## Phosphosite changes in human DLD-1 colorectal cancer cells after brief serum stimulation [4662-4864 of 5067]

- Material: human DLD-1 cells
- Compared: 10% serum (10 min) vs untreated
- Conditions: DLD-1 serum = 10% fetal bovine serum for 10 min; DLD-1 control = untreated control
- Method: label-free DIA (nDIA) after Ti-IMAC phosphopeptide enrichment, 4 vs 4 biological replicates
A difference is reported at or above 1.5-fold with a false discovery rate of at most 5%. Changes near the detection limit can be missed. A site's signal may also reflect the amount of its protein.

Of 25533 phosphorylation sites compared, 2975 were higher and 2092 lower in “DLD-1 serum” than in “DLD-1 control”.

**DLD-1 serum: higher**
gene_name	site	protein_id	protein_name	factor	replicates_agreeing
TBC1D14	S91	Q9P2M4	TBC1 domain family member 14	1.7-fold	4/4
MIB2	S251	Q96AX9	E3 ubiquitin-protein ligase MIB2	1.7-fold	4/4
ACACA	S5	Q13085	Acetyl-CoA carboxylase 1	1.7-fold	4/4
NUP35	S22	Q8NFH5	Nucleoporin NUP35	1.7-fold	4/4
TRAPPC12	S276	Q8WVT3	Trafficking protein particle complex subunit 12	1.7-fold	4/4
MTMR3	S903	Q13615	Phosphatidylinositol-3,5-bisphosphate 3-phosphatase MTMR3	1.7-fold	4/4
DYNC1H1	S4368	Q14204	Cytoplasmic dynein 1 heavy chain 1	1.7-fold	4/4
DLG5	T1479	Q8TDM6	Disks large homolog 5	1.7-fold	4/4
ARHGEF5	S57	Q12774	Rho guanine nucleotide exchange factor 5	1.7-fold	4/4
RABL6	S402	Q3YEC7	Rab-like protein 6	1.7-fold	4/4
CTNND1	S346	O60716	Catenin delta-1	1.7-fold	4/4
ADD3	S402	Q9UEY8	Gamma-adducin	1.7-fold	4/4
FAT1	S4353	Q14517	Protocadherin Fat 1	1.7-fold	4/4
WDCP	S690	Q9H6R7	WD repeat and coiled-coil-containing protein	1.7-fold	4/4
DCAF6	S336	Q58WW2	DDB1- and CUL4-associated factor 6	1.7-fold	4/4
PCIF1	T150	Q9H4Z3	mRNA (2'-O-methyladenosine-N(6)-)-methyltransferase	1.7-fold	4/4
SCRIB	S875	Q14160	Protein scribble homolog	1.7-fold	4/4
KMT2D	S1671	O14686	Histone-lysine N-methyltransferase 2D	1.7-fold	4/4
SIPA1L1	S288	O43166	Signal-induced proliferation-associated 1-like protein 1	1.7-fold	4/4
SMARCD2	S15	Q92925	SWI/SNF-related matrix-associated actin-dependent regulator of chromatin subfamily D member 2	1.7-fold	4/4
ZNF281	S160	Q9Y2X9	Zinc finger protein 281	1.7-fold	4/4
UBTF	T201	P17480	Nucleolar transcription factor 1	1.7-fold	4/4
GSE1	S10	Q14687	Genetic suppressor element 1	1.7-fold	4/4
CUEDC2	S110	Q9H467	CUE domain-containing protein 2	1.7-fold	4/4
PDHA2	S298	P29803	Pyruvate dehydrogenase E1 component subunit alpha, testis-specific form, mitochondrial	1.7-fold	4/4
SPTBN1	S2074	Q01082	Spectrin beta chain, non-erythrocytic 1	1.7-fold	4/4
TINF2	S295	Q9BSI4	TERF1-interacting nuclear factor 2	1.7-fold	4/4
RBM3	S147	P98179	RNA-binding protein 3	1.7-fold	4/4
DOT1L	S786	Q8TEK3	Histone-lysine N-methyltransferase, H3 lysine-79 specific	1.7-fold	4/4
TMUB1	S98	Q9BVT8	Transmembrane and ubiquitin-like domain-containing protein 1	1.7-fold	4/4
RIF1	T1047	Q5UIP0	Telomere-associated protein RIF1	1.7-fold	4/4
FRMD6	S542	Q96NE9	FERM domain-containing protein 6	1.7-fold	4/4
NSF	S207	P46459	Vesicle-fusing ATPase	1.7-fold	4/4
SKA3	S155	Q8IX90	Spindle and kinetochore-associated protein 3	1.7-fold	4/4
GATAD2B	S486	Q8WXI9	Transcriptional repressor p66-beta	1.7-fold	4/4
FAM83B	S920	Q5T0W9	Protein FAM83B	1.7-fold	4/4
ASPSCR1	S502	Q9BZE9	Tether containing UBX domain for GLUT4	1.7-fold	4/4
CEP76	S83	Q8TAP6	Centrosomal protein of 76 kDa	1.7-fold	4/4
AKAP12	S371	Q02952	A-kinase anchor protein 12	1.7-fold	4/4
NEDD4	S747	P46934	E3 ubiquitin-protein ligase NEDD4	1.7-fold	4/4
ARHGAP32	S594	A7KAX9	Rho GTPase-activating protein 32	1.7-fold	4/4
CHAMP1	S376	Q96JM3	Chromosome alignment-maintaining phosphoprotein 1	1.7-fold	4/4
R3HDM1	S111	Q15032	R3H domain-containing protein 1	1.7-fold	4/4
IRS1	S636	P35568	Insulin receptor substrate 1	1.7-fold	4/4
NCOR2	S1778	Q9Y618	Nuclear receptor corepressor 2	1.7-fold	4/4
LMO7	S751	Q8WWI1	LIM domain only protein 7	1.7-fold	4/4
ZC3H7A	T210	Q8IWR0	Zinc finger CCCH domain-containing protein 7A	1.7-fold	4/4
CCDC6	S351	Q16204	Coiled-coil domain-containing protein 6	1.7-fold	4/4
MKI67	S2588	P46013	Proliferation marker protein Ki-67	1.7-fold	4/4
UBE2J1	S266	Q9Y385	Ubiquitin-conjugating enzyme E2 J1	1.7-fold	4/4
CASP8AP2	S1278	Q9UKL3	CASP8-associated protein 2	1.7-fold	4/4
TRERF1	T743	Q96PN7	Transcriptional-regulating factor 1	1.7-fold	4/4
SETX	S1366	Q7Z333	Probable helicase senataxin	1.7-fold	4/4
BTBD1	S30	Q9H0C5	BTB/POZ domain-containing protein 1	1.7-fold	4/4
UBE2O	S839	Q9C0C9	(E3-independent) E2 ubiquitin-conjugating enzyme	1.7-fold	4/4
GOLGA3	S465	Q08378	Golgin subfamily A member 3	1.7-fold	4/4
EPS8	S476	Q12929	Epidermal growth factor receptor kinase substrate 8	1.7-fold	4/4
TJP1	S1198	Q07157	Tight junction protein 1	1.7-fold	4/4
DYNC1H1	S1230	Q14204	Cytoplasmic dynein 1 heavy chain 1	1.7-fold	4/4
NDEL1	S215	Q9GZM8	Nuclear distribution protein nudE-like 1	1.7-fold	4/4
SHROOM3	S242	Q8TF72	Protein Shroom3	1.7-fold	4/4
SEC16A	S2083	O15027	Protein transport protein Sec16A	1.7-fold	4/4
TCF3	S379	P15923	Transcription factor E2-alpha	1.7-fold	4/4
GTF2F1	T446	P35269	General transcription factor IIF subunit 1	1.7-fold	4/4
CDC42BPA	S1651	Q5VT25	Serine/threonine-protein kinase MRCK alpha	1.7-fold	4/4
BLTP1	S1361	Q2LD37	Bridge-like lipid transfer protein family member 1	1.7-fold	4/4
TJAP1	T422	Q5JTD0	Tight junction-associated protein 1	1.7-fold	4/4
TNFRSF21	S541	O75509	Tumor necrosis factor receptor superfamily member 21	1.7-fold	4/4
ULK1	S623	O75385	Serine/threonine-protein kinase ULK1	1.7-fold	4/4
ARL6IP6	T19	Q8N6S5	ADP-ribosylation factor-like protein 6-interacting protein 6	1.7-fold	4/4
MADD	S813	Q8WXG6	MAP kinase-activating death domain protein	1.7-fold	4/4
STXBP5	S759	Q5T5C0	Syntaxin-binding protein 5	1.7-fold	4/4
TYRO3	S869	Q06418	Tyrosine-protein kinase receptor TYRO3	1.7-fold	4/4
MKI67	T1335	P46013	Proliferation marker protein Ki-67	1.7-fold	4/4
PRRC2C	S1242	Q9Y520	Protein PRRC2C	1.7-fold	4/4
N4BP1	S300	O75113	NEDD4-binding protein 1	1.7-fold	4/4
PAK4	S181	O96013	Serine/threonine-protein kinase PAK 4	1.7-fold	4/4
PPFIBP2	S363	Q8ND30	Liprin-beta-2	1.7-fold	4/4
LRRFIP2	S18	Q9Y608	Leucine-rich repeat flightless-interacting protein 2	1.7-fold	4/4
TNS3	S1154	Q68CZ2	Tensin-3	1.7-fold	4/4
CENPF	S3079	P49454	Centromere protein F	1.7-fold	4/4
MAVS	S222	Q7Z434	Mitochondrial antiviral-signaling protein	1.7-fold	4/4
ABRAXAS2	S280	Q15018	BRISC complex subunit Abraxas 2	1.7-fold	4/4
DCBLD1	T614	Q8N8Z6	Discoidin, CUB and LCCL domain-containing protein 1	1.7-fold	4/4
SCAMP3	S32	O14828	Secretory carrier-associated membrane protein 3	1.7-fold	4/4
NBR1	T586	Q14596	Next to BRCA1 gene 1 protein	1.7-fold	4/4
REPS1	S709	Q96D71	RalBP1-associated Eps domain-containing protein 1	1.7-fold	4/4
TSC22D4	Y19	Q9Y3Q8	TSC22 domain family protein 4	1.7-fold	4/4
OTUD3	S43	Q5T2D3	OTU domain-containing protein 3	1.7-fold	4/4
MGA	S1195	Q8IWI9	MAX gene-associated protein	1.7-fold	4/4
HIP1R	S1045	O75146	Huntingtin-interacting protein 1-related protein	1.7-fold	4/4
JUN	S243	P05412	Transcription factor Jun	1.7-fold	4/4
AFDN	S557	P55196	Afadin	1.7-fold	4/4
PAK1	S204	Q13153	Serine/threonine-protein kinase PAK 1	1.7-fold	4/4
STAT1	S727	P42224	Signal transducer and activator of transcription 1-alpha/beta	1.7-fold	4/4
ZNF608	S440	Q9ULD9	Zinc finger protein 608	1.7-fold	4/4
WASF2	S308	Q9Y6W5	Actin-binding protein WASF2	1.7-fold	4/4
RPS6KA4	S347	O75676	Ribosomal protein S6 kinase alpha-4	1.7-fold	4/4
ACACA	S80	Q13085	Acetyl-CoA carboxylase 1	1.7-fold	4/4
MCM3	S160	P25205	DNA replication licensing factor MCM3	1.7-fold	4/4
EHBP1L1	S310	Q8N3D4	EH domain-binding protein 1-like protein 1	1.7-fold	4/4
BRAF	S151	P15056	Serine/threonine-protein kinase B-raf	1.7-fold	4/4
L3MBTL2	T76	Q969R5	Lethal(3)malignant brain tumor-like protein 2	1.7-fold	4/4
BCR	S1264	P11274	Breakpoint cluster region protein	1.7-fold	4/4
MKRN2	S139	Q9H000	E3 ubiquitin-protein ligase makorin-2	1.7-fold	4/4
OGFR	S585	Q9NZT2	Opioid growth factor receptor	1.7-fold	4/4
OGFR	S645	Q9NZT2	Opioid growth factor receptor	1.7-fold	4/4
BAZ2A	S1397	Q9UIF9	Bromodomain adjacent to zinc finger domain protein 2A	1.7-fold	4/4
ARAP1	S428	Q96P48	Arf-GAP with Rho-GAP domain, ANK repeat and PH domain-containing protein 1	1.7-fold	4/4
ATAD2	T1152	Q6PL18	ATPase family AAA domain-containing protein 2	1.7-fold	4/4
PUM1	S709	Q14671	Pumilio homolog 1	1.7-fold	4/4
PLEKHA6	S842	Q9Y2H5	Pleckstrin homology domain-containing family A member 6	1.7-fold	4/4
PI4KB	S511	Q9UBF8	Phosphatidylinositol 4-kinase beta	1.7-fold	4/4
WDR33	S1279	Q9C0J8	pre-mRNA 3' end processing protein WDR33	1.7-fold	4/4
WRNIP1	S75	Q96S55	ATPase WRNIP1	1.7-fold	4/4
TAOK2	S827	Q9UL54	Serine/threonine-protein kinase TAO2	1.7-fold	4/4
EPB41L2	S170	O43491	Band 4.1-like protein 2	1.7-fold	4/4
XRN1	S1215	Q8IZH2	5'-3' exoribonuclease 1	1.7-fold	4/4
MDC1	T1630	Q14676	Mediator of DNA damage checkpoint protein 1	1.7-fold	4/4
AHNAK	S570	Q09666	Neuroblast differentiation-associated protein AHNAK	1.7-fold	4/4
MIA2	S1204	Q96PC5	Melanoma inhibitory activity protein 2	1.7-fold	4/4
SHROOM2	S1039	Q13796	Protein Shroom2	1.7-fold	4/4
ARID1A	S1604	O14497	AT-rich interactive domain-containing protein 1A	1.7-fold	4/4
BET1	S50	O15155	BET1 homolog	1.7-fold	4/4
TJAP1	S214	Q5JTD0	Tight junction-associated protein 1	1.7-fold	4/4
PRPF40A	S34	O75400	Pre-mRNA-processing factor 40 homolog A	1.7-fold	4/4
PKP4	S447	Q99569	Plakophilin-4	1.7-fold	4/4
PTPN2	S298	P17706	Tyrosine-protein phosphatase non-receptor type 2	1.7-fold	4/4
VAPB	S156	O95292	Vesicle-associated membrane protein-associated protein B/C	1.7-fold	4/4
ATRX	S34	P46100	Transcriptional regulator ATRX	1.7-fold	4/4
PLEKHM3	S132	Q6ZWE6	Pleckstrin homology domain-containing family M member 3	1.7-fold	4/4
NHERF1	S280	O14745	Na(+)/H(+) exchange regulatory cofactor NHE-RF1	1.7-fold	4/4
WDCP	S501	Q9H6R7	WD repeat and coiled-coil-containing protein	1.7-fold	4/4
NFKB1	S907	P19838	Nuclear factor NF-kappa-B p105 subunit	1.7-fold	4/4
ARHGEF26	S422	Q96DR7	Rho guanine nucleotide exchange factor 26	1.7-fold	4/4
WDR62	S1405	O43379	WD repeat-containing protein 62	1.7-fold	4/4
TEX264	S239	Q9Y6I9	Testis-expressed protein 264	1.7-fold	4/4
PLK4	S421	O00444	Serine/threonine-protein kinase PLK4	1.7-fold	4/4
CEP131	S47	Q9UPN4	Centrosomal protein of 131 kDa	1.7-fold	4/4
HUWE1	S3757	Q7Z6Z7	E3 ubiquitin-protein ligase HUWE1	1.7-fold	4/4
FKBP15	S346	Q5T1M5	FK506-binding protein 15	1.7-fold	4/4
KIAA0930	T293	Q6ICG6	Uncharacterized protein KIAA0930	1.6-fold	4/4
PRRC2A	T1347	P48634	Protein PRRC2A	1.6-fold	4/4
CDC42BPA	S750	Q5VT25	Serine/threonine-protein kinase MRCK alpha	1.6-fold	4/4
MAST3	S146	O60307	Microtubule-associated serine/threonine-protein kinase 3	1.6-fold	4/4
DDI2	S106	Q5TDH0	Protein DDI1 homolog 2	1.6-fold	4/4
TGFB1I1	S141	O43294	Transforming growth factor beta-1-induced transcript 1 protein	1.6-fold	4/4
AAAS	S541	Q9NRG9	Aladin	1.6-fold	4/4
WNK1	S2372	Q9H4A3	Serine/threonine-protein kinase WNK1	1.6-fold	4/4
TNKS1BP1	S1301	Q9C0C2	182 kDa tankyrase-1-binding protein	1.6-fold	4/4
RIOK3	S8	O14730	Serine/threonine-protein kinase RIO3	1.6-fold	4/4
ARHGEF5	S517	Q12774	Rho guanine nucleotide exchange factor 5	1.6-fold	4/4
ARHGEF5	S521	Q12774	Rho guanine nucleotide exchange factor 5	1.6-fold	4/4
LMNA	S652	P02545	Prelamin-A/C	1.6-fold	4/4
ZNF777	S47	Q9ULD5	Zinc finger protein 777	1.6-fold	4/4
RMI1	S284	Q9H9A7	RecQ-mediated genome instability protein 1	1.6-fold	4/4
MAPKAPK5	T182	Q8IW41	MAP kinase-activated protein kinase 5	1.6-fold	4/4
KMT2D	T2240	O14686	Histone-lysine N-methyltransferase 2D	1.6-fold	4/4
WDR62	T1053	O43379	WD repeat-containing protein 62	1.6-fold	4/4
PDAP1	S176	Q13442	28 kDa heat- and acid-stable phosphoprotein	1.6-fold	4/4
KDM5C	S317	P41229	Lysine-specific demethylase 5C	1.6-fold	4/4
SYTL2	S316	Q9HCH5	Synaptotagmin-like protein 2	1.6-fold	4/4
FOXO3	S311	O43524	Forkhead box protein O3	1.6-fold	4/4
CCDC6	S244	Q16204	Coiled-coil domain-containing protein 6	1.6-fold	4/4
AHNAK	T3716	Q09666	Neuroblast differentiation-associated protein AHNAK	1.6-fold	4/4
ZMYM4	T217	Q5VZL5	Zinc finger MYM-type protein 4	1.6-fold	4/4
NUP107	S86	P57740	Nuclear pore complex protein Nup107	1.6-fold	4/4
CRYBG2	S474	Q8N1P7	Beta/gamma crystallin domain-containing protein 2	1.6-fold	4/4
CASZ1	S1142	Q86V15	Zinc finger protein castor homolog 1	1.6-fold	4/4
SPECC1	S847	Q5M775	Cytospin-B	1.6-fold	4/4
ZNF395	S449	Q9H8N7	Zinc finger protein 395	1.6-fold	4/4
DSP	S2815	P15924	Desmoplakin	1.6-fold	4/4
SLC4A2	S144	P04920	Anion exchange protein 2	1.6-fold	4/4
KMT2C	S4267	Q8NEZ4	Histone-lysine N-methyltransferase 2C	1.6-fold	4/4
IQGAP3	S1424	Q86VI3	Ras GTPase-activating-like protein IQGAP3	1.6-fold	4/4
KIF2C	S633	Q99661	Kinesin-like protein KIF2C	1.6-fold	4/4
OSBPL9	S329	Q96SU4	Oxysterol-binding protein-related protein 9	1.6-fold	4/4
HCFC1	S598	P51610	Host cell factor 1	1.6-fold	4/4
NCK2	Y110	O43639	Cytoplasmic protein NCK2	1.6-fold	4/4
TPR	T653	P12270	Nucleoprotein TPR	1.6-fold	4/4
LASP1	S182	Q14847	LIM and SH3 domain protein 1	1.6-fold	4/4
TWF1	S143	Q12792	Twinfilin-1	1.6-fold	4/4
ZNF462	S350	Q96JM2	Zinc finger protein 462	1.6-fold	4/4
MTOR	S567	P42345	Serine/threonine-protein kinase mTOR	1.6-fold	4/4
FTSJ3	T573	Q8IY81	pre-rRNA 2'-O-ribose RNA methyltransferase FTSJ3	1.6-fold	4/4
CDC25C	T48	P30307	M-phase inducer phosphatase 3	1.6-fold	4/4
GAB2	S264	Q9UQC2	GRB2-associated-binding protein 2	1.6-fold	4/4
RBM17	S169	Q96I25	Splicing factor 45	1.6-fold	4/4
PALM2AKAP2	S383	Q9Y2D5	PALM2-AKAP2 fusion protein	1.6-fold	4/4
PBRM1	S1405	Q86U86	Protein polybromo-1	1.6-fold	4/4
SASH1	S90	O94885	SAM and SH3 domain-containing protein 1	1.6-fold	4/4
ATP2B1	S1126	P20020	Plasma membrane calcium-transporting ATPase 1	1.6-fold	4/4
TOM1L2	S160	Q6ZVM7	TOM1-like protein 2	1.6-fold	4/4
ZNF462	S1090	Q96JM2	Zinc finger protein 462	1.6-fold	4/4
KMT2A	S3036	Q03164	Histone-lysine N-methyltransferase 2A	1.6-fold	4/4
ASXL2	S1154	Q76L83	Putative Polycomb group protein ASXL2	1.6-fold	4/4
PDLIM2	S197	Q96JY6	PDZ and LIM domain protein 2	1.6-fold	4/4
ZNF518A	S655	Q6AHZ1	Zinc finger protein 518A	1.6-fold	4/4
ZFC3H1	T766	O60293	Zinc finger C3H1 domain-containing protein	1.6-fold	4/4
TOM1	S355	O60784	Target of Myb1 membrane trafficking protein	1.6-fold	4/4
PHLDB2	S513	Q86SQ0	Pleckstrin homology-like domain family B member 2	1.6-fold	4/4
SLC2A1	S465	P11166	Solute carrier family 2, facilitated glucose transporter member 1	1.6-fold	4/4
COBLL1	S344	Q53SF7	Cordon-bleu protein-like 1	1.6-fold	4/4